**Mus musculus Mmp20, Matrix metalloproteinase-20**

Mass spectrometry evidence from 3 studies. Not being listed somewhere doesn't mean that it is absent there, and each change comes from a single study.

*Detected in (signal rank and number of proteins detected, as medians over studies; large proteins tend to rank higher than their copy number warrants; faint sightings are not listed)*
  sciatic nerve: rank 4200 of 6800 (2 studies, 3500 to 4900)
  dorsal root ganglion: rank 4900 of 8800 (2 studies, 4400 to 5400)

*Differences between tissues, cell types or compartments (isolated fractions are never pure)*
  dorsal spinal cord vs dorsal root ganglia, in Mus musculus: quantified only in DRG (n=6)